## Arabidopsis thaliana Endoplasmic reticulum vesicle transporter protein (At1g22200)

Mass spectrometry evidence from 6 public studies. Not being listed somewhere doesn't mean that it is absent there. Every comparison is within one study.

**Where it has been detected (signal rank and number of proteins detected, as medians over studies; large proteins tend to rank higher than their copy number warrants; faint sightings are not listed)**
* root; no. 3000 of 7100 (2 studies, 2500 to 3500)
* seedling; no. 3000 of 5800 (1 study)
* seed; no. 4400 of 7800 (1 study)
* whole plant; no. 6700 of 10000 (1 study)

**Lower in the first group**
* seeds of Arabidopsis thaliana accession Cvi-0 | imbibed (48 h) vs after-ripened seeds, monosomal fraction | 3.7x (n=3)